Sus scrofa ACOT13 (Acyl-CoA thioesterase 13)

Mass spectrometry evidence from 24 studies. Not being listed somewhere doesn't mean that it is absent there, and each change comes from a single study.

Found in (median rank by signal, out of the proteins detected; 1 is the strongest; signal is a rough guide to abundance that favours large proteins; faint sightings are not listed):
• left ventricle — #240 of 5000 (1 study)
• right atrium — #310 of 5200 (1 study)
• heart — #220 of 2400 (1 study)
• left atrium — #340 of 5200 (1 study)
• glomerulus — #180 of 1400 (1 study)
• heart left ventricle — #240 of 2400 (2 studies, 180 to 300)
• right ventricle — #350 of 5000 (1 study)
• kidney — #440 of 3300 (1 study)
• skeletal muscle — #580 of 3000 (1 study)
• longissimus dorsi muscle — #770 of 5100 (1 study)
• liver — #740 of 3700 (2 studies, 520 to 960)
• sperm — #630 of 1700 (1 study)
• heart — #580 of 1400 (1 study)
• sperm — #670 of 1800 (1 study)
• fermented sausage (Sus scrofa with Lactococcus lactis) — #860 of 1900 (1 study)
• caudate nucleus — #1400 of 5100 (1 study)
• pituitary gland — #1700 of 6400 (1 study)
• pancreas — #1800 of 6500 (2 studies, 1400 to 2200)
• lung — #1700 of 4600 (1 study)
• cerebral cortex — #1900 of 4600 (1 study)
• granulosa cells — #1800 of 3700 (2 studies, 1500 to 2000)
• jejunum — #1900 of 3500 (1 study)
• anterior pituitary cells — #2700 of 6400 (1 study)
• distal colon — #2000 of 3200 (1 study)
• stomach pylorus — #2000 of 3000 (1 study)
• duodenum — #2200 of 3500 (1 study)
• pancreatic ductal organoids — #3500 of 8300 (1 study)

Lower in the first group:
• 6 months vs 0 months old, small-body Lijiang pigs, in longissimus dorsi muscle of small-body Lijiang pigs: 1.6× (n=3)
• Duchenne muscular dystrophy model (DMD exon 52 deletion) vs wild type, in skeletal muscle (tibialis cranialis) of 3.5-month-old pigs: 1.9× (n=3)

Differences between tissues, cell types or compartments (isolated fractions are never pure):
• jejunum vs proximal colon, in gastrointestinal mucus of adult pig: 1.4× higher (n=3)